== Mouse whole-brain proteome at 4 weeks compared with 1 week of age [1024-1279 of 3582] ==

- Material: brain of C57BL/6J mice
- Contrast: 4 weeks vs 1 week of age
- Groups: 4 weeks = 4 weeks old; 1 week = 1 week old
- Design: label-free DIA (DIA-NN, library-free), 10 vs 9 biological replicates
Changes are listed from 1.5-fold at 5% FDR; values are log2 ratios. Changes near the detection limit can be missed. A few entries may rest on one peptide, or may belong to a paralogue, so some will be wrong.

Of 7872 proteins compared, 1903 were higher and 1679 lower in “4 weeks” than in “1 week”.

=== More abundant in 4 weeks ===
- Coro2a, Coronin-2A; +1.5, 10/10 agree
- Sdhaf4, Succinate dehydrogenase assembly factor 4, mitochondrial; +1.5, 9/9 agree
- Kiaa1671, Uncharacterized protein KIAA1671; +1.5, 10/10 agree
- Hpcal4, Hippocalcin-like protein 4; +1.5, 10/10 agree
- Vamp2, Vesicle-associated membrane protein 2; +1.5, 10/10 agree
- Cep250, Centrosome-associated protein CEP250; +1.5, 2/2 agree
- Ndufa6, NADH dehydrogenase [ubiquinone] 1 alpha subcomplex subunit 6; +1.5, 10/10 agree
- Ndufa2, NADH dehydrogenase [ubiquinone] 1 alpha subcomplex subunit 2; +1.5, 10/10 agree
- Slc25a44, Solute carrier family 25 member 44; +1.5, 10/10 agree
- Ndufs4, NADH dehydrogenase [ubiquinone] iron-sulfur protein 4, mitochondrial; +1.5, 10/10 agree
- Cox5b, Cytochrome c oxidase subunit 5B, mitochondrial; +1.5, 10/10 agree
- Tspan15, Tetraspanin-15; +1.5, 10/10 agree
- Sv2a, Synaptic vesicle glycoprotein 2A; +1.5, 10/10 agree
- Slc12a5, Solute carrier family 12 member 5; +1.5, 10/10 agree
- Pdhb, Pyruvate dehydrogenase E1 component subunit beta, mitochondrial; +1.5, 10/10 agree
- Acsl6, Long-chain-fatty-acid--CoA ligase 6; +1.5, 10/10 agree
- Sh3glb2, Endophilin-B2; +1.5, 10/10 agree
- Cisd3, CDGSH iron-sulfur domain-containing protein 3, mitochondrial; +1.5, 10/10 agree
- Cisd1, CDGSH iron-sulfur domain-containing protein 1; +1.5, 10/10 agree
- Ogn, Mimecan; +1.5, 10/10 agree
- Prom1, Prominin-1; +1.5, 10/10 agree
- Pdha1, Pyruvate dehydrogenase E1 component subunit alpha, somatic form, mitochondrial; +1.5, 10/10 agree
- Vamp3, Vesicle-associated membrane protein 3; +1.5, 10/10 agree
- Rock2, Rho-associated protein kinase 2; +1.5, 10/10 agree
- Map6, Microtubule-associated protein 6; +1.5, 10/10 agree
- Ndufb2, NADH dehydrogenase [ubiquinone] 1 beta subcomplex subunit 2, mitochondrial; +1.5, 7/8 agree
- Ndufa8, NADH dehydrogenase [ubiquinone] 1 alpha subcomplex subunit 8; +1.5, 10/10 agree
- Ildr2, Immunoglobulin-like domain-containing receptor 2; +1.5, 10/10 agree
- Ndufs1, NADH-ubiquinone oxidoreductase 75 kDa subunit, mitochondrial; +1.5, 10/10 agree
- Tyro3, Tyrosine-protein kinase receptor TYRO3; +1.5, 10/10 agree
- Ephx2, Bifunctional epoxide hydrolase 2; +1.5, 10/10 agree
- Atp6v0a1, V-type proton ATPase 116 kDa subunit a 1; +1.5, 10/10 agree
- Wwc2, Protein WWC2; +1.5, 9/10 agree
- Clspn, Claspin; +1.5, 7/7 agree
- Anxa11, Annexin A11; +1.5, 10/10 agree
- Pklr, Pyruvate kinase PKLR; +1.5, 10/10 agree
- Unc79, Protein unc-79 homolog; +1.5, 9/10 agree
- Iqsec2, IQ motif and SEC7 domain-containing protein 2; +1.5, 10/10 agree
- Slc25a11, Mitochondrial 2-oxoglutarate/malate carrier protein; +1.5, 10/10 agree
- Ppp3r1, Calcineurin subunit B type 1; +1.5, 10/10 agree
- Grhpr, Glyoxylate reductase/hydroxypyruvate reductase; +1.5, 10/10 agree
- Slc13a5, Na(+)/citrate cotransporter; +1.5, 10/10 agree
- Srr, Serine racemase; +1.5, 10/10 agree
- Mdh1, Malate dehydrogenase, cytoplasmic; +1.5, 10/10 agree
- Nt5c1a, Cytosolic 5'-nucleotidase 1A; +1.5, 10/10 agree
- Dld, Dihydrolipoyl dehydrogenase, mitochondrial; +1.5, 10/10 agree
- Aldh5a1, Succinate-semialdehyde dehydrogenase, mitochondrial; +1.5, 10/10 agree
- Pdk3, [Pyruvate dehydrogenase (acetyl-transferring)] kinase isozyme 3, mitochondrial; +1.5, 10/10 agree
- Atp6v0d1, V-type proton ATPase subunit d 1; +1.5, 10/10 agree
- Ina, Alpha-internexin; +1.5, 10/10 agree
- Ndufb9, NADH dehydrogenase [ubiquinone] 1 beta subcomplex subunit 9; +1.5, 10/10 agree
- Uqcrc1, Cytochrome b-c1 complex subunit 1, mitochondrial; +1.5, 10/10 agree
- Cdc42ep1, Cdc42 effector protein 1; +1.5, 10/10 agree
- Grm4, Metabotropic glutamate receptor 4; +1.5, 10/10 agree
- Fah, Fumarylacetoacetase; +1.5, 10/10 agree
- Grm2, Metabotropic glutamate receptor 2; +1.5, 10/10 agree
- Pkm, Pyruvate kinase PKM; +1.5, 10/10 agree
- Epb41l2, Band 4.1-like protein 2; +1.5, 10/10 agree
- Ndufs5, NADH dehydrogenase [ubiquinone] iron-sulfur protein 5; +1.5, 10/10 agree
- Ndufv2, NADH dehydrogenase [ubiquinone] flavoprotein 2, mitochondrial; +1.5, 10/10 agree
- Serpina3n, Serine protease inhibitor A3N; +1.5, 4/5 agree
- Kgd4, Alpha-ketoglutarate dehydrogenase component 4; +1.5, 10/10 agree
- Tmem38a, Trimeric intracellular cation channel type A; +1.5, 9/10 agree
- Mtnd4l, NADH-ubiquinone oxidoreductase chain 4L; +1.5, 10/10 agree
- Wfs1, Wolframin; +1.5, 10/10 agree
- Neb, Nebulin; +1.5, 10/10 agree
- Gpi, Glucose-6-phosphate isomerase; +1.5, 10/10 agree
- Ndufv1, NADH dehydrogenase [ubiquinone] flavoprotein 1, mitochondrial; +1.5, 10/10 agree
- Pde1a, Dual specificity calcium/calmodulin-dependent 3',5'-cyclic nucleotide phosphodiesterase 1A; +1.5, 10/10 agree
- Grm1, Metabotropic glutamate receptor 1; +1.5, 10/10 agree
- Serpinb6b, NK13; +1.5, 10/10 agree
- Kctd16, BTB/POZ domain-containing protein KCTD16; +1.5, 10/10 agree
- Asap1, Arf-GAP with SH3 domain, ANK repeat and PH domain-containing protein 1; +1.5, 10/10 agree
- Nipsnap2, Protein NipSnap homolog 2; +1.5, 10/10 agree
- Ankrd6, Ankyrin repeat domain-containing protein 6; +1.5, 10/10 agree
- Septin5, Septin-5; +1.5, 10/10 agree
- Tmem121b, Transmembrane protein 121B; +1.5, 10/10 agree
- Rab3c, Ras-related protein Rab-3C; +1.5, 10/10 agree
- Mdh2, Malate dehydrogenase, mitochondrial; +1.5, 10/10 agree
- Fundc1, FUN14 domain-containing protein 1; +1.5, 10/10 agree
- Arhgap44, Rho GTPase-activating protein 44; +1.5, 10/10 agree
- Pgam2, Phosphoglycerate mutase 2; +1.5, 10/10 agree
- Gstk1, Glutathione S-transferase kappa 1; +1.5, 10/10 agree
- Srp54c, Signal recognition particle 54 kDa protein; +1.5, 10/10 agree
- Ptprn, Receptor-type tyrosine-protein phosphatase-like N; +1.5, 10/10 agree
- Efr3b, Protein EFR3 homolog B; +1.5, 10/10 agree
- Alox12, Polyunsaturated fatty acid lipoxygenase ALOX12; +1.5, 7/7 agree
- Ndufa12, NADH dehydrogenase [ubiquinone] 1 alpha subcomplex subunit 12; +1.5, 10/10 agree
- C1qc, Complement C1q subcomponent subunit C; +1.5, 10/10 agree
- Uqcrb, Cytochrome b-c1 complex subunit 7; +1.5, 10/10 agree
- Atp5pd, ATP synthase peripheral stalk subunit d, mitochondrial; +1.5, 10/10 agree
- Ndufa3, NADH dehydrogenase [ubiquinone] 1 alpha subcomplex subunit 3; +1.5, 10/10 agree
- Slc25a12, Electrogenic aspartate/glutamate antiporter SLC25A12, mitochondrial; +1.5, 10/10 agree
- Cox7a2, Cytochrome c oxidase subunit 7A2, mitochondrial; +1.5, 10/10 agree
- Pclo, Protein piccolo; +1.5, 10/10 agree
- Pgbd5, PiggyBac transposable element-derived protein 5; +1.5, 10/10 agree
- Fech, Ferrochelatase, mitochondrial; +1.5, 10/10 agree
- Rras, Ras-related protein R-Ras; +1.5, 10/10 agree
- Ift70b, Intraflagellar transport protein 70B; +1.4, 2/2 agree
- Qdpr, Dihydropteridine reductase; +1.4, 10/10 agree
- Macrod1, ADP-ribose glycohydrolase MACROD1; +1.4, 10/10 agree
- Gng12, Guanine nucleotide-binding protein G(I)/G(S)/G(O) subunit gamma-12; +1.4, 10/10 agree
- Cit, Citron Rho-interacting kinase; +1.4, 10/10 agree
- Ppp4r4, Serine/threonine-protein phosphatase 4 regulatory subunit 4; +1.4, 10/10 agree
- Atrip, ATR-interacting protein; +1.4, 10/10 agree
- Ndufb8, NADH dehydrogenase [ubiquinone] 1 beta subcomplex subunit 8, mitochondrial; +1.4, 10/10 agree
- Trip6, Thyroid receptor-interacting protein 6; +1.4, 5/5 agree
- Tmem65, Transmembrane protein 65; +1.4, 10/10 agree
- Cacna1s, Voltage-dependent L-type calcium channel subunit alpha-1S; +1.4, 6/6 agree
- Ogfod1, Prolyl 3-hydroxylase OGFOD1; +1.4, 10/10 agree
- Ndufa9, NADH dehydrogenase [ubiquinone] 1 alpha subcomplex subunit 9, mitochondrial; +1.4, 10/10 agree
- Slc25a23, Mitochondrial adenyl nucleotide antiporter SLC25A23; +1.4, 10/10 agree
- Phkg1, Phosphorylase b kinase gamma catalytic chain, skeletal muscle/heart isoform; +1.4, 10/10 agree
- Ndufa7, NADH dehydrogenase [ubiquinone] 1 alpha subcomplex subunit 7; +1.4, 10/10 agree
- Rell2, RELT-like protein 2; +1.4, 10/10 agree
- Acad10, Acyl-CoA dehydrogenase family member 10; +1.4, 10/10 agree
- Uqcrh, Cytochrome b-c1 complex subunit 6, mitochondrial; +1.4, 10/10 agree
- Stard10, START domain-containing protein 10; +1.4, 10/10 agree
- Atp5mj, ATP synthase F(0) complex subunit j, mitochondrial; +1.4, 10/10 agree
- Rapgef5, Rap guanine nucleotide exchange factor 5; +1.4, 9/9 agree
- Slc25a4, ADP/ATP translocase 1; +1.4, 10/10 agree
- Dynll2, Dynein light chain 2, cytoplasmic; +1.4, 10/10 agree
- Itgb2, Integrin beta-2; +1.4, 10/10 agree
- Atp5f1a, ATP synthase F(1) complex subunit alpha, mitochondrial; +1.4, 10/10 agree
- Mtx3, Metaxin; +1.4, 10/10 agree
- Pnpo, Pyridoxine-5'-phosphate oxidase; +1.4, 10/10 agree
- Chrm1, Muscarinic acetylcholine receptor M1; +1.4, 10/10 agree
- Armcx6, Protein ARMCX6; +1.4, 7/7 agree

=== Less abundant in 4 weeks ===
- Zfand5, AN1-type zinc finger protein 5; -1.1, 4/4 agree
- Tbpl1, TATA box-binding protein-like 1; -1.1, 10/10 agree
- Smyd3, Histone-lysine N-methyltransferase SMYD3; -1.1, 10/10 agree
- Fmo1, Flavin-containing monooxygenase 1; -1.1, 10/10 agree
- Cdh4, Cadherin-4; -1.1, 8/8 agree
- Cd93, Complement component C1q receptor; -1.1, 10/10 agree
- Ccdc71, Coiled-coil domain-containing protein 71; -1.1, 8/8 agree
- Brix1, Ribosome biogenesis protein BRX1 homolog; -1.1, 8/8 agree
- Psme3, Proteasome activator complex subunit 3; -1.1, 10/10 agree
- Fut8, Alpha-(1,6)-fucosyltransferase; -1.1, 10/10 agree
- Wdr70, WD repeat-containing protein 70; -1.1, 10/10 agree
- Smarca4, SWI/SNF-related matrix-associated actin-dependent regulator of chromatin subfamily A member 4; -1.1, 10/10 agree
- Slc29a1, Equilibrative nucleoside transporter 1; -1.1, 10/10 agree
- Cbx8, Chromobox protein homolog 8; -1.1, 7/7 agree
- Rdh5, Retinol dehydrogenase 5; -1.1, 9/9 agree
- Tubb5, Tubulin beta-5 chain; -1.1, 10/10 agree
- Ehmt2, Histone-lysine N-methyltransferase EHMT2; -1.1, 4/5 agree
- Lrrc40, Leucine-rich repeat-containing protein 40; -1.1, 10/10 agree
- Rac3, Ras-related C3 botulinum toxin substrate 3; -1.1, 10/10 agree
- Adnp, Activity-dependent neuroprotector homeobox protein; -1.1, 10/10 agree
- Acox1, Peroxisomal acyl-coenzyme A oxidase 1; -1.1, 10/10 agree
- Ndn, Necdin; -1.1, 9/9 agree
- Rtf1, RNA polymerase-associated protein RTF1 homolog; -1.1, 9/10 agree
- Tbc1d23, TBC1 domain family member 23; -1.1, 9/9 agree
- Spats2l, SPATS2-like protein; -1.1, 10/10 agree
- Apoa1, Apolipoprotein A-I; -1.1, 10/10 agree
- Rpa1, Replication protein A 70 kDa DNA-binding subunit; -1.1, 10/10 agree
- Atrnl1, Attractin-like protein 1; -1.1, 10/10 agree
- Sumf1, Formylglycine-generating enzyme; -1.1, 4/4 agree
- Nol10, Nucleolar protein 10; -1.1, 2/2 agree
- Thoc6, THO complex subunit 6 homolog; -1.1, 10/10 agree
- Mettl1, tRNA (guanine-N(7)-)-methyltransferase; -1.1, 3/3 agree
- Ints11, Integrator complex subunit 11; -1.1, 9/9 agree
- Sec11a, Signal peptidase complex catalytic subunit SEC11A; -1.1, 10/10 agree
- Mill2, MHC class I-like protein MILL2; -1.1, 6/6 agree
- Rassf2, Ras association domain-containing protein 2; -1.1, 9/9 agree
- Mllt11, Protein AF1q; -1.1, 10/10 agree
- Tox4, TOX high mobility group box family member 4; -1.1, 10/10 agree
- Ube2d1, Ubiquitin-conjugating enzyme E2 D1; -1.1, 10/10 agree
- Eif4a1, Eukaryotic initiation factor 4A-I; -1.1, 10/10 agree
- Paat, ATPase PAAT; -1.1, 5/5 agree
- Lrp8, Low-density lipoprotein receptor-related protein 8; -1.1, 7/7 agree
- Pkia, cAMP-dependent protein kinase inhibitor alpha; -1.1, 10/10 agree
- Nbr1, Next to BRCA1 gene 1 protein; -1.1, 3/3 agree
- Elp3, Elongator complex protein 3; -1.1, 10/10 agree
- Msh6, DNA mismatch repair protein Msh6; -1.1, 10/10 agree
- Kdelr1, ER lumen protein-retaining receptor 1; -1.1, 8/8 agree
- Ergic2, Endoplasmic reticulum-Golgi intermediate compartment protein 2; -1.1, 10/10 agree
- Lemd2, LEM domain-containing protein 2; -1.1, 9/9 agree
- Pdia6, Protein disulfide-isomerase A6; -1.1, 10/10 agree
- Tmem129, E3 ubiquitin-protein ligase TM129; -1.1, 7/7 agree
- Rtl8b, CAAX box 1 homolog A (Human); -1.1, 10/10 agree
- Ythdf2, YTH domain-containing family protein 2; -1.1, 10/10 agree
- Ldb1, LIM domain-binding protein 1; -1.1, 10/10 agree
- Saal1, Protein SAAL1; -1.1, 10/10 agree
- Exosc6, Exosome complex component MTR3; -1.1, 9/9 agree
- Gnl2, Nucleolar GTP-binding protein 2; -1.1, 4/5 agree
- Nsun2, RNA cytosine C(5)-methyltransferase NSUN2; -1.1, 10/10 agree
- Gtf2e2, General transcription factor IIE subunit 2; -1.1, 5/5 agree
- Csrp2, Cysteine and glycine-rich protein 2; -1.1, 8/8 agree
- Ythdc1, YTH domain-containing protein 1; -1.1, 10/10 agree
- Ssrp1, FACT complex subunit SSRP1; -1.1, 10/10 agree
- Zmym2, Zinc finger MYM-type protein 2; -1.1, 10/10 agree
- Nav3, Neuron navigator 3; -1.1, 10/10 agree
- Rpl30, Large ribosomal subunit protein eL30; -1.1, 10/10 agree
- Thoc2, THO complex subunit 2; -1.1, 10/10 agree
- Tsn, Translin; -1.1, 10/10 agree
- Ppp1r8, Nuclear inhibitor of protein phosphatase 1; -1.1, 10/10 agree
- Kdm1a, Lysine-specific histone demethylase 1A; -1.1, 10/10 agree
- Cbx5, Chromobox protein homolog 5; -1.0, 10/10 agree
- Fubp1, Far upstream element-binding protein 1; -1.0, 10/10 agree
- Sestd1, SEC14 domain and spectrin repeat-containing protein 1; -1.0, 10/10 agree
- Ptgr1, Prostaglandin reductase 1; -1.0, 8/8 agree
- Zc3h7b, Zinc finger CCCH type-containing 7B; -1.0, 10/10 agree
- Morf4l1, Mortality factor 4-like protein 1; -1.0, 10/10 agree
- Pelp1, Proline-, glutamic acid- and leucine-rich protein 1; -1.0, 10/10 agree
- Pid1, PTB-containing, cubilin and LRP1-interacting protein; -1.0, 7/7 agree
- Nova2, RNA-binding protein Nova-2; -1.0, 10/10 agree
- Vrk1, Serine/threonine-protein kinase VRK1; -1.0, 10/10 agree
- Magee1, Melanoma-associated antigen E1; -1.0, 10/10 agree
- Ppm1g, Protein phosphatase 1G; -1.0, 10/10 agree
- Ivns1abp, Influenza virus NS1A-binding protein homolog; -1.0, 9/10 agree
- Lsm14b, Protein LSM14 homolog B; -1.0, 10/10 agree
- Mbd3, Methyl-CpG-binding domain protein 3; -1.0, 10/10 agree
- Pycr1, Pyrroline-5-carboxylate reductase 1, mitochondrial; -1.0, 8/8 agree
- Macroh2a2, Core histone macro-H2A.2; -1.0, 10/10 agree
- Elp2, Elongator complex protein 2; -1.0, 10/10 agree
- Rps23, Small ribosomal subunit protein uS12; -1.0, 10/10 agree
- Hnrnpf, Heterogeneous nuclear ribonucleoprotein F; -1.0, 10/10 agree
- Prdx4, Peroxiredoxin-4; -1.0, 10/10 agree
- Dcc, Netrin receptor DCC; -1.0, 10/10 agree
- Plp2, Proteolipid protein 2; -1.0, 4/4 agree
- Cep131, Centrosomal protein of 131 kDa; -1.0, 8/9 agree
- Rrp1b, Ribosomal RNA processing protein 1 homolog B; -1.0, 2/2 agree
- Hs2st1, Heparan sulfate 2-O-sulfotransferase 1; -1.0, 10/10 agree
- Ids, Iduronate 2-sulfatase; -1.0, 10/10 agree
- Btf3, Transcription factor BTF3; -1.0, 10/10 agree
- Fads1, Acyl-CoA (8-3)-desaturase; -1.0, 10/10 agree
- Kdm4b, Lysine-specific demethylase 4B; -1.0, 9/9 agree
- Apc, Adenomatous polyposis coli protein; -1.0, 10/10 agree
- Gba1, Lysosomal acid glucosylceramidase; -1.0, 10/10 agree
- Dcp2, m7GpppN-mRNA hydrolase; -1.0, 2/2 agree
- Cyb561d2, Transmembrane reductase CYB561D2; -1.0, 6/6 agree
- Znf512, Zinc finger protein 512; -1.0, 10/10 agree
- Dhrs13, Dehydrogenase/reductase SDR family member 13; -1.0, 10/10 agree
- Ssx2ip, Afadin- and alpha-actinin-binding protein; -1.0, 4/4 agree
- Ing1, Inhibitor of growth protein 1; -1.0, 2/2 agree
- Sumo2, Small ubiquitin-related modifier 2; -1.0, 10/10 agree
- Slc7a1, High affinity cationic amino acid transporter 1; -1.0, 8/8 agree
- Sugp2, SURP and G-patch domain-containing protein 2; -1.0, 10/10 agree
- Cyp3a25, Cytochrome P450 3A25; -1.0, 2/2 agree
- Eny2, Transcription and mRNA export factor ENY2; -1.0, 10/10 agree
- Faf1, FAS-associated factor 1; -1.0, 10/10 agree
- Vim, Vimentin; -1.0, 10/10 agree
- Ttc5, Tetratricopeptide repeat protein 5; -1.0, 10/10 agree
- Sh3bgrl, Adapter Sh3bgrl; -1.0, 10/10 agree
- Thoc1, THO complex subunit 1; -1.0, 10/10 agree
- Elp1, Elongator complex protein 1; -1.0, 10/10 agree
- Dnajc2, DnaJ homolog subfamily C member 2; -1.0, 10/10 agree
- Ggh, Gamma-glutamyl hydrolase; -1.0, 2/2 agree
- Nme2, Nucleoside diphosphate kinase B; -1.0, 10/10 agree
- Celsr3, Cadherin EGF LAG seven-pass G-type receptor 3; -1.0, 9/9 agree
- Ccn3, CCN family member 3; -1.0, 10/10 agree
- Xrn2, 5'-3' exoribonuclease 2; -1.0, 10/10 agree
- Dop1b, Protein DOP1B; -1.0, 10/10 agree
- H1f10, H1 histone family, member X; -1.0, 10/10 agree
- Casc3, Protein CASC3; -1.0, 2/2 agree
- Ppp4r3b, Serine/threonine-protein phosphatase 4 regulatory subunit 3B; -1.0, 2/2 agree